## PF3D7_0931100 – Nucleolar protein Nop52, putative in Plasmodium falciparum [Q8I2K4]

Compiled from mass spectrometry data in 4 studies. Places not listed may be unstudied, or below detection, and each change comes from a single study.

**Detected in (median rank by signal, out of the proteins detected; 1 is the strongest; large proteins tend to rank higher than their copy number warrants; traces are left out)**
- asexual blood stage (Plasmodium falciparum with Homo sapiens): no. 940 of 5900 (1 study)
- cultured cells: no. 1000 of 3800 (2 studies, 330 to 1700)
- cultured cells (Plasmodium falciparum with Homo sapiens): no. 1000 of 2500 (1 study)
- gametocytes: no. 1500 of 4300 (1 study)